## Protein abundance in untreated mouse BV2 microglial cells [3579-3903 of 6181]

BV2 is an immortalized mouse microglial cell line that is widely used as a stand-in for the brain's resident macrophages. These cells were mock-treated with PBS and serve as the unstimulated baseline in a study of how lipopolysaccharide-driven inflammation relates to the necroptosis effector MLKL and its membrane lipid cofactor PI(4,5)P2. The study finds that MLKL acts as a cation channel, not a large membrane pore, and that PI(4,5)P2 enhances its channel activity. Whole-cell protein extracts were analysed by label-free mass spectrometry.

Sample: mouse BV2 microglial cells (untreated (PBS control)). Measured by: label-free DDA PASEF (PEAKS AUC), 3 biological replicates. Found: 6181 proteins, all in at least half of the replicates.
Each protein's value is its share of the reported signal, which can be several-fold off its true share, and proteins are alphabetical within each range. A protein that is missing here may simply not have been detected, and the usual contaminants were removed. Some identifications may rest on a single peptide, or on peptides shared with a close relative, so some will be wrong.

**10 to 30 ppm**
  Putative protein-lysine deacylase ABHD14B (Abhd14b)
  BRCA1-A complex subunit Abraxas 1 (Abraxas1)
  BRISC complex subunit Abraxas 2 (Abraxas2)
  Arf-GAP with coiled-coil, ANK repeat and PH domain-containing protein 1 (Acap1)
  Acyl-coenzyme A thioesterase 2, mitochondrial (Acot2)
  Long-chain-fatty-acid--CoA ligase 5 (Acsl5)
  Disintegrin and metalloproteinase domain-containing protein 10 (Adam10)
  Alcohol dehydrogenase class-3 (Adh5)
  2-aminoethanethiol dioxygenase (Ado)
  Dolichyl-phosphate beta-glucosyltransferase (Alg5)
  Nucleic acid dioxygenase ALKBH1 (Alkbh1)
  Alpha-ketoglutarate-dependent dioxygenase alkB homolog 3 (Alkbh3)
  Activating molecule in BECN1-regulated autophagy protein 1 (Ambra1)
  Ankyrin repeat domain-containing protein 11 (Ankrd11)
  Serine/threonine-protein phosphatase 6 regulatory ankyrin repeat subunit C (Ankrd52)
  AP-3 complex subunit mu-1 (Ap3m1)
  AP-5 complex subunit zeta-1 (Ap5z1)
  AT-rich interactive domain-containing protein 1B (Arid1b)
  Damage-control phosphatase ARMT1 (Armt1)
  Isoaspartyl peptidase/L-asparaginase (Asrgl1)
  ATPase family AAA domain-containing protein 2 (Atad2)
  Arginyl-tRNA--protein transferase 1 (Ate1)
  Cyclic AMP-dependent transcription factor ATF-7 (Atf7)
  Phospholipid-transporting ATPase 11C (Atp11c)
  Serine/threonine-protein kinase ATR (Atr)
  Bcl-2-like protein 11 (Bcl2l11)
  BCLAF1 and THRAP3 family member 3 (Bclaf3)
  BEN domain-containing protein 3 (Bend3)
  Protein aurora borealis (Bora)
  BSD domain-containing protein 1 (Bsdc1)
  Mitotic checkpoint serine/threonine-protein kinase BUB1 (Bub1)
  Calcium-binding and coiled-coil domain-containing protein 1 (Calcoco1)
  Calpain-1 catalytic subunit (Capn1)
  Histone-arginine methyltransferase CARM1 (Carm1)
  E3 ubiquitin-protein ligase CBL-B (Cblb)
  Coiled-coil and C2 domain-containing protein 1A (Cc2d1a)
  C-C motif chemokine 4 (Ccl4)
  G1/S-specific cyclin-E2 (Ccne2)
  Cell division control protein 45 homolog (Cdc45)
  CDK5 regulatory subunit-associated protein 2 (Cdk5rap2)
  CDK5 regulatory subunit-associated protein 3 (Cdk5rap3)
  Cyclin-dependent kinase 9 (Cdk9)
  Cilia- and flagella-associated protein 36 (Cfap36)
  Claspin (Clspn)
  N-acylneuraminate cytidylyltransferase (Cmas)
  CCR4-NOT transcription complex subunit 11 (Cnot11)
  CCR4-NOT transcription complex subunit 2 (Cnot2)
  Protein canopy homolog 3 (Cnpy3)
  Protein canopy homolog 4 (Cnpy4)
  Conserved oligomeric Golgi complex subunit 8 (Cog8)
  COMM domain-containing protein 6 (Commd6)
  Cytoplasmic polyadenylation element-binding protein 4 (Cpeb4)
  DNA-directed RNA polymerase III subunit RPC9 (Crcp)
  Beta/gamma crystallin domain-containing protein 3 (Crybg3)
  Lambda-crystallin homolog (Cryl1)
  CTD small phosphatase-like protein 2 (Ctdspl2)
  CTP synthase 2 (Ctps2)
  CWF19-like protein 2 (Cwf19l2)
  Lanosterol 14-alpha demethylase (Cyp51a1)
  Dynactin subunit 6 (Dctn6)
  DCN1-like protein 5 (Dcun1d5)
  N(G),N(G)-dimethylarginine dimethylaminohydrolase 1 (Ddah1)
  ATP-dependent RNA helicase DDX4 (Ddx4)
  ATP-dependent RNA helicase DDX50 (Ddx50)
  DENN domain-containing protein 10 (Dennd10)
  DENN domain-containing protein 2A (Dennd2a)
  DENN domain-containing protein 4B (Dennd4b)
  ATP-dependent RNA helicase DHX33 (Dhx33)
  Protein diaphanous homolog 3 (Diaph3)
  DIS3-like exonuclease 2 (Dis3l2)
  Disks large-associated protein 4 (Dlgap4)
  DnaJ homolog subfamily C member 16 (Dnajc16)
  Dynamin-1 (Dnm1)
  Dedicator of cytokinesis protein 9 (Dock9)
  Docking protein 2 (Dok2)
  Docking protein 3 (Dok3)
  2-(3-amino-3-carboxypropyl)histidine synthase subunit 2 (Dph2)
  Protein Dr1 (Dr1)
  Nondiscriminating glutamyl-tRNA synthetase EARS2, mitochondrial (Ears2)
  Enoyl-CoA delta isomerase 3, peroxisomal (Eci3)
  Eukaryotic elongation factor 2 kinase (Eef2k)
  EMILIN-2 (Emilin2)
  Echinoderm microtubule-associated protein-like 3 (Eml3)
  Transcription and mRNA export factor ENY2 (Eny2)
  Band 4.1-like protein 1 (Epb41l1)
  Epsin-1 (Epn1)
  Epithelial-stromal interaction protein 1 (Epsti1)
  Erbin (Erbin)
  DNA excision repair protein ERCC-6 (Ercc6)
  Nuclease EXOG, mitochondrial (Exog)
  Histone-lysine N-methyltransferase EZH2 (Ezh2)
  Uncharacterized protein FAM241A (Fam241a)
  Protein FAM91A1 (Fam91a1)
  F-box only protein 7 (Fbxo7)
  rRNA-processing protein FCF1 homolog (Fcf1)
  Low affinity immunoglobulin gamma Fc region receptor III (Fcgr3)
  Protein fem-1 homolog B (Fem1b)
  Formin-like protein 2 (Fmnl2)
  Fibronectin type-III domain-containing protein 3A (Fndc3a)
  Forkhead box protein P1 (Foxp1)
  GA-binding protein subunit beta-1 (Gabpb1)
  Polypeptide N-acetylgalactosaminyltransferase 2 (Galnt2)
  Gem-associated protein 7 (Gemin7)
  Gem-associated protein 8 (Gemin8)
  Gamma-glutamylcyclotransferase (Ggct)
  DNA replication complex GINS protein SLD5 (Gins4)
  Alpha-galactosidase A (Gla)
  Glutamine synthetase (Glul)
  Guanine nucleotide-binding protein G(i) subunit alpha-1 (Gnai1)
  Golgi phosphoprotein 3 (Golph3)
  Golgi SNAP receptor complex member 2 (Gosr2)
  GPALPP motifs-containing protein 1 (Gpalpp1)
  Glycerol-3-phosphate dehydrogenase 1-like protein (Gpd1l)
  GRIP1-associated protein 1 (Gripap1)
  Glutamate-rich WD repeat-containing protein 1 (Grwd1)
  Translation factor Guf1, mitochondrial (Guf1)
  Holliday junction recognition protein (Hjurp)
  High mobility group protein B3 (Hmgb3)
  Heat shock 70 kDa protein 4L (Hspa4l)
  Protein HTATIP2 (Htatip2)
  Insulin-like growth factor 2 mRNA-binding protein 1 (Igf2bp1)
  Immunoglobulin superfamily member 8 (Igsf8)
  Inhibitor of nuclear factor kappa-B kinase subunit beta (Ikbkb)
  Integrator complex subunit 11 (Ints11)
  Integrator complex subunit 4 (Ints4)
  Integrator complex subunit 6 (Ints6)
  Inositol 1,4,5-triphosphate receptor associated 2 (Irag2)
  BTB/POZ domain-containing protein KCTD5 (Kctd5)
  Kinesin-like protein KIF2B (Kif2b)
  DNA/RNA-binding protein KIN17 (Kin)
  Outer kinetochore KNL1 complex subunit KNL1 (Knl1)
  Importin subunit alpha-7 (Kpna6)
  Neutrophil gelatinase-associated lipocalin (Lcn2)
  Protein lin-7 homolog A (Lin7a)
  Acyl-protein thioesterase 1 (Lypla1)
  MAP kinase-activating death domain protein (Madd)
  Protein MANBAL (Manbal)
  Mitogen-activated protein kinase kinase kinase 15 (Map3k15)
  Mitogen-activated protein kinase kinase kinase 20 (Map3k20)
  MAPK-interacting and spindle-stabilizing protein-like (Mapk1ip1l)
  Methylmalonyl-CoA epimerase, mitochondrial (Mcee)
  Germinal-center associated nuclear protein (Mcm3ap)
  Mediator of RNA polymerase II transcription subunit 12 (Med12)
  Mediator of RNA polymerase II transcription subunit 17 (Med17)
  Mediator of RNA polymerase II transcription subunit 18 (Med18)
  Mediator of RNA polymerase II transcription subunit 9 (Med9)
  Mitochondrial fission factor (Mff)
  MICAL-like protein 2 (Micall2)
  Mis18-binding protein 1 (Mis18bp1)
  Target of rapamycin complex subunit LST8 (Mlst8)
  ER membrane protein complex subunit 5 (Mmgt1)
  Meiotic nuclear division protein 1 homolog (Mnd1)
  Protein MON2 homolog (Mon2)
  DNA-3-methyladenine glycosylase (Mpg)
  Large ribosomal subunit protein uL10m (Mrpl10)
  Large ribosomal subunit protein bL17m (Mrpl17)
  Large ribosomal subunit protein bL20m (Mrpl20)
  Large ribosomal subunit protein mL66 (Mrps18a)
  Small ribosomal subunit protein bS18m (Mrps18c)
  Small ribosomal subunit protein uS5m (Mrps5)
  Myocardin-related transcription factor A (Mrtfa)
  Metastasis-associated protein MTA3 (Mta3)
  ATP synthase F(0) complex subunit 8 (Mtatp8)
  Translation initiation factor IF-3, mitochondrial (Mtif3)
  5-taurinomethyluridine-[tRNA] synthase subunit MTO1, mitochondrial (Mto1)
  Myosin-1 (Myh1)
  Unconventional myosin-XIX (Myo19)
  Deubiquitinase MYSM1 (Mysm1)
  N-alpha-acetyltransferase 30 (Naa30)
  N-alpha-acetyltransferase 40 (Naa40)
  NAD kinase (Nadk)
  Baculoviral IAP repeat-containing protein 1b (Naip2)
  NADH dehydrogenase [ubiquinone] 1 alpha subcomplex subunit 5 (Ndufa5)
  Serine/threonine-protein kinase Nek6 (Nek6)
  Negative elongation factor E (Nelfe)
  Nuclear factor of activated T-cells, cytoplasmic 2 (Nfatc2)
  Nuclear transcription factor Y subunit alpha (Nfya)
  Peptide-N(4)-(N-acetyl-beta-glucosaminyl)asparagine amidase (Ngly1)
  H/ACA ribonucleoprotein complex subunit 2 (Nhp2)
  NF-kappa-B-repressing factor (Nkrf)
  Neuropilin-2 (Nrp2)
  Origin recognition complex subunit 4 (Orc4)
  Bifunctional 3'-phosphoadenosine 5'-phosphosulfate synthase 1 (Papss1)
  Protein mono-ADP-ribosyltransferase PARP12 (Parp12)
  Polycomb group RING finger protein 6 (Pcgf6)
  Pericentrin (Pcnt)
  Ethanolamine-phosphate cytidylyltransferase (Pcyt2)
  Phosducin-like protein (Pdcl)
  Chronophin (Pdxp)
  Glucose 1,6-bisphosphate synthase (Pgm2l1)
  CDP-diacylglycerol--glycerol-3-phosphate 3-phosphatidyltransferase, mitochondrial (Pgs1)
  Phosphatidylinositol 5-phosphate 4-kinase type-2 alpha (Pip4k2a)
  1-phosphatidylinositol 4,5-bisphosphate phosphodiesterase gamma-1 (Plcg1)
  Inactive phospholipase C-like protein 2 (Plcl2)
  Phosphomevalonate kinase (Pmvk)
  DNA polymerase epsilon subunit 4 (Pole4)
  DNA-directed RNA polymerase I subunit RPA43 (Polr1f)
  Serine/threonine-protein phosphatase 2A 56 kDa regulatory subunit epsilon isoform (Ppp2r5e)
  Serine/threonine-protein phosphatase 6 regulatory subunit 2 (Ppp6r2)
  Peptidylprolyl isomerase domain and WD repeat-containing protein 1 (Ppwd1)
  cAMP-dependent protein kinase catalytic subunit beta (Prkacb)
  5'-AMP-activated protein kinase subunit gamma-1 (Prkag1)
  Protein kinase C eta type (Prkch)
  Protein arginine N-methyltransferase 3 (Prmt3)
  Proline and serine-rich protein 1 (Proser1)
  Pre-mRNA-processing factor 39 (Prpf39)
  Peripherin (Prph)
  Protein PRRC1 (Prrc1)
  Protein prune homolog 2 (Prune2)
  Proteasome subunit beta type-6 (Psmb6)
  Tyrosine-protein phosphatase non-receptor type 2 (Ptpn2)
  Securin (Pttg1)
  Pseudouridylate synthase PUS7L (Pus7l)
  tRNA pseudouridine synthase-like 1 (Pusl1)
  Queuine tRNA-ribosyltransferase catalytic subunit 1 (Qtrt1)
  R3H domain-containing protein 4 (R3hdm4)
  Rab11 family-interacting protein 1 (Rab11fip1)
  Ras-related protein Rab-44 (Rab44)
  Ral GTPase-activating protein subunit beta (Ralgapb)
  RNA guanine-N7 methyltransferase activating subunit (Ramac)
  Ras association domain-containing protein 1 (Rassf1)
  RNA binding protein fox-1 homolog 2 (Rbfox2)
  Retinoblastoma-like protein 1 (Rbl1)
  Transcription factor p65 (Rela)
  RAB11-binding protein RELCH (Relch)
  DNA-binding protein REPIN1 (Repin1)
  Required for excision 1-B domain-containing protein (Rex1bd)
  GTP-binding protein Rheb (Rheb)
  Chaperone Ric-8A (Ric8a)
  Ras and Rab interactor 1 (Rin1)
  E3 ubiquitin-protein ligase RNF123 (Rnf123)
  RING finger protein 214 (Rnf214)
  Rho-associated protein kinase 1 (Rock1)
  Large ribosomal subunit protein eL22 (Rpl22)
  Ribonuclease P protein subunit p25-like protein (Rpp25l)
  RNA polymerase I-specific transcription initiation factor RRN3 (Rrn3)
  Ribosomal RNA processing protein 36 homolog (Rrp36)
  NAD(P)H oxidoreductase RTN4IP1, mitochondrial (Rtn4ip1)
  Protein SAAL1 (Saal1)
  SAM domain-containing protein SAMSN-1 (Samsn1)
  Histone deacetylase complex subunit SAP30 (Sap30)
  SAP30-binding protein (Sap30bp)
  SAM and SH3 domain-containing protein 1 (Sash1)
  Myotubularin-related protein 5 (Sbf1)
  Scavenger receptor class B member 1 (Scarb1)
  Protein scribble homolog (Scrib)
  Syndecan-4 (Sdc4)
  Signal peptidase complex catalytic subunit SEC11C (Sec11c)
  Septin-6 (Septin6)
  SEC14 domain and spectrin repeat-containing protein 1 (Sestd1)
  Actin-histidine N-methyltransferase (Setd3)
  Histone-lysine N-methyltransferase SETDB1 (Setdb1)
  Splicing factor, suppressor of white-apricot homolog (Sfswap)
  Endophilin-A2 (Sh3gl1)
  Signal-induced proliferation-associated 1-like protein 1 (Sipa1l1)
  Monocarboxylate transporter 10 (Slc16a10)
  Peroxisomal membrane protein PMP34 (Slc25a17)
  Zinc transporter ZIP4 (Slc39a4)
  Sarcolemmal membrane-associated protein (Slmap)
  Pre-mRNA-splicing factor SLU7 (Slu7)
  Stromal membrane-associated protein 2 (Smap2)
  Serine/threonine-protein kinase SMG1 (Smg1)
  Transcription factor Sp1 (Sp1)
  AMSH-like protease (Stambpl1)
  Syntaxin-17 (Stx17)
  Syntaxin-binding protein 3 (Stxbp3)
  Formylglycine-generating enzyme (Sumf1)
  Surfeit locus protein 4 (Surf4)
  Pre-mRNA-splicing factor SYF2 (Syf2)
  SUZ RNA-binding domain-containing (Szrd1)
  Transcription initiation factor TFIID subunit 12 (Taf12)
  Protein TASOR 2 (Tasor2)
  Tubulin-specific chaperone E (Tbce)
  F-box-like/WD repeat-containing protein TBL1XR1 (Tbl1xr1)
  Tyrosyl-DNA phosphodiesterase 2 (Tdp2)
  Telomeric repeat-binding factor 2-interacting protein 1 (Terf2ip)
  Transcription factor Dp-1 (Tfdp1)
  Thiamine-triphosphatase (Thtpa)
  Mitochondrial import inner membrane translocase subunit Tim23 (Timm23)
  Serine/threonine-protein kinase tousled-like 1 (Tlk1)
  Toll-like receptor 2 (Tlr2)
  Translation machinery-associated protein 7 (Tma7)
  Transmembrane protein 43 (Tmem43)
  Mitochondrial import receptor subunit TOM5 homolog (Tomm5)
  Tp53rk
  Taperin (Tprn)
  Transformer-2 protein homolog alpha (Tra2a)
  TRAF3-interacting protein 1 (Traf3ip1)
  Trafficking protein particle complex subunit 3 (Trappc3)
  tRNA-splicing endonuclease subunit Sen54 (Tsen54)
  Translocator protein (Tspo)
  Tetratricopeptide repeat protein 5 (Ttc5)
  Peroxisomal leader peptide-processing protease (Tysnd1)
  Uveal autoantigen with coiled-coil domains and ankyrin repeats (Uaca)
  Polyubiquitin-B (Ubb)
  Ubiquitin-conjugating enzyme E2 B (Ube2b)
  Ubiquitin-conjugating enzyme E2 R2 (Ube2r2)
  Ubiquitin-conjugating enzyme E2 variant 1 (Ube2v1)
  E3 UFM1-protein ligase 1 (Ufl1)
  BRCA1-A complex subunit RAP80 (Uimc1)
  Regulator of nonsense transcripts 2 (Upf2)
  Uracil phosphoribosyltransferase homolog (Uprt)
  Vesicle transport protein USE1 (Use1)
  Upstream stimulatory factor 2 (Usf2)
  Ubiquitin carboxyl-terminal hydrolase 28 (Usp28)
  Ubiquitin carboxyl-terminal hydrolase 3 (Usp3)
  Vesicle-associated membrane protein 3 (Vamp3)
  Vesicle-associated membrane protein 4 (Vamp4)
  Vam6/Vps39-like protein (Vps39)
  Vacuolar protein sorting-associated protein 41 homolog (Vps41)
  Vacuolar protein sorting-associated protein 45 (Vps45)
  Serine/threonine-protein kinase VRK2 (Vrk2)
  von Willebrand factor A domain-containing protein 8 (Vwa8)
  WD repeat-containing protein 11 (Wdr11)
  tRNA (34-2'-O)-methyltransferase regulator WDR6 (Wdr6)
  Xaa-Pro aminopeptidase 3 (Xpnpep3)
  DNA repair protein XRCC4 (Xrcc4)
  Zinc finger CCHC domain-containing protein 9 (Zcchc9)
  Zinc finger E-box-binding homeobox 2 (Zeb2)
  Zinc finger protein 58 (Zfp58)
  Zinc finger protein 106 (Znf106)
  Zinc finger protein 22 (Znf22)
  Zinc finger protein 512 (Znf512)
  Zinc finger protein 787 (Znf787)
  Zinc finger SWIM domain-containing protein 8 (Zswim8)